**Mouse kidney metabolites 21 days after unilateral ischemia-reperfusion versus sham surgery (negative-ion LC-MS)**

Male C57BL/6 mice had the right renal artery and vein clamped for 45 minutes, or a sham operation, and received daily vehicle injections from day 3. Kidneys were collected 21 days after surgery, when ischemic injury is progressing towards fibrosis, and were profiled by untargeted reversed-phase LC-MS in negative ion mode.

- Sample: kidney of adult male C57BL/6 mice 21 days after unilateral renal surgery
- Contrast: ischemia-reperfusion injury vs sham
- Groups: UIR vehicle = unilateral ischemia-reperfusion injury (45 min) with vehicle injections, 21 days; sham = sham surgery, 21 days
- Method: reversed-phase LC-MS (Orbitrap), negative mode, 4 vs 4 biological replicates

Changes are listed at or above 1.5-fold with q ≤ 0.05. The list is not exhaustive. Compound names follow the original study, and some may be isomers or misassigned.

Of 89 compounds compared, 4 were higher and 6 lower in “UIR vehicle” than in “sham”.

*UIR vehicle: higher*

| Compound | Fold | Replicates agreeing |
| --- | --- | --- |
| Citric acid | 28x | 4/4 |
| Uric acid | 5.1x | 4/4 |
| Phosphoethanolamine | 4x | 4/4 |
| Prostaglandin A2 | 3.3x | 4/4 |

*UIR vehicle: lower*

| Metabolite | Fold | Replicates agreeing |
| --- | --- | --- |
| 4-Hydroxybenzoic acid | 5.3x | 4/4 |
| 2-Phosphoglyceric acid or 3-Phosphoglyceric acid | 4.7x | 4/4 |
| Arabitol | 3.6x | 4/4 |
| Pantothenic acid | 2.8x | 4/4 |
| FMN | 2.7x | 4/4 |
| S-Adenosylhomocysteine | 2.2x | 4/4 |

Uric acid, the end product of purine breakdown, is higher after injury; in mice it is normally degraded further by uricase, so its build-up in the damaged kidney is notable. Citric acid and phosphoethanolamine are also higher, while phosphoglycerate, pantothenic acid, FMN and S-adenosylhomocysteine are lower. The injured kidney at this stage is partly fibrotic and infiltrated by immune cells, which can shift tissue composition.